**AGT (Angiotensinogen) in Sus scrofa**

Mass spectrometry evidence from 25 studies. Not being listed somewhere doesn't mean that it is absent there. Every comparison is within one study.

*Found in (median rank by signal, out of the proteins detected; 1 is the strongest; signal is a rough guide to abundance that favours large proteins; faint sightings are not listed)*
- cerebrospinal fluid | no. 7 of 740 (1 study)
- blood plasma | no. 46 of 1000 (1 study)
- blood serum | no. 100 of 320 (1 study)
- longissimus dorsi muscle | no. 480 of 5100 (1 study)
- breast | no. 360 of 2200 (1 study)
- lung | no. 540 of 4200 (2 studies, 480 to 600)
- lung | no. 580 of 4600 (1 study)
- vocal fold | no. 460 of 1600 (1 study)
- lung upper lobe | no. 750 of 2900 (1 study)
- lung lower lobe | no. 800 of 3200 (1 study)
- pituitary gland | no. 1100 of 6400 (1 study)
- liver | no. 1200 of 5600 (1 study)
- stomach fundus | no. 950 of 2400 (1 study)
- small intestine submucosa | no. 740 of 1300 (1 study)
- heart | no. 1100 of 2400 (1 study)
- caudate nucleus | no. 1700 of 5100 (1 study)
- heart | no. 930 of 1400 (1 study)
- cerebral cortex | no. 1700 of 4600 (1 study)
- right atrium | no. 1900 of 5200 (1 study)
- pancreas | no. 2100 of 6500 (2 studies, 1800 to 2400)
- skeletal muscle | no. 1500 of 3000 (1 study)
- stomach pylorus | no. 1500 of 3000 (1 study)
- left atrium | no. 2400 of 5200 (1 study)
- right ventricle | no. 2400 of 5000 (1 study)
- left ventricle | no. 2600 of 5000 (1 study)
- endometrium | no. 2700 of 5100 (1 study)
- kidney | no. 2300 of 3300 (1 study)
- proximal colon | no. 2300 of 3500 (1 study)

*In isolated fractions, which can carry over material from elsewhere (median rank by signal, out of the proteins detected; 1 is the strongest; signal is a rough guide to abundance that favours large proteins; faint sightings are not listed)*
- blood plasma, depleted of abundant proteins | no. 66 of 1100 (1 study)
- blood serum, depleted of abundant proteins | no. 50 of 390 (1 study)
- seminal plasma, extracellular vesicles | no. 220 of 1200 (1 study)

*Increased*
- jejunum of 7-day-old piglets | PEDV infection vs uninfected control | quantified only in PEDV (n=7)

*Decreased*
- longissimus dorsi muscle of large-body Lijiang pigs | 6 months vs 0 months old, large-body Lijiang pigs | 1.9× (n=3)
- decellularized extracellular matrix from pig vocal fold vs native vocal fold tissue of pig | decellularized vs native tissue | quantified only in Native vocal fold (n=6)